Title: CL 74:8

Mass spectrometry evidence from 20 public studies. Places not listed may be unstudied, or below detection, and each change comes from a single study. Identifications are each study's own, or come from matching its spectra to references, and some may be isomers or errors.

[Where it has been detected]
liver (Mus musculus)  4 studies
kidney (Mus musculus)  2 studies
skeletal muscle (Mus musculus)  2 studies
skeletal muscle (Homo sapiens)  1 study
muscle (Homo sapiens)  1 study
liver (Homo sapiens)  1 study
tongue (Homo sapiens)  1 study
BT-549 cells (Homo sapiens)  1 study
RCC4 cells (Homo sapiens)  1 study
HT-1080 cells (Homo sapiens)  1 study
retina (Mus musculus)  1 study
sciatic nerve (Mus musculus)  1 study
blood plasma (Mus musculus)  1 study
epididymal adipose tissue (Mus musculus)  1 study
cerebral cortex (Mus musculus)  1 study
heart (Mus musculus)  1 study
inguinal adipose tissue (Mus musculus)  1 study
perigonadal adipose tissue (Mus musculus)  1 study
liver tumor (Mus musculus)  1 study
distal colon (Rattus norvegicus)  1 study
colon (Rattus norvegicus)  1 study
intestinal neoplasm (Rattus norvegicus)  1 study

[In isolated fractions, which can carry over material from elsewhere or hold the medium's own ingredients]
gastrocnemius muscle, mitochondria (Rattus norvegicus)  1 study

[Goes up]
heart of 75-day-old mice | high fat diet vs control diet, in CHCHD10 S55L heterozygous mice | 1.6× (n=8)
heart of 75-day-old mice | high fat diet vs control diet, in wild-type mice | 1.9× (n=8)

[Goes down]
cerebral cortex of male C57BL/6J mice | aged (112 weeks) vs young (8 weeks) | 1.9× (n=5)
liver biopsies from human patients | cirrhosis vs normal liver | 1.7× (n=20)
thioglycollate-elicited peritoneal macrophages of male mice | high cholesterol/high fat diet vs normal diet, both wild type | 1.9× (n=9)
femoral muscle of male C57BL/6J mice | aged (112 weeks) vs young (8 weeks) | 2.8× (n=5)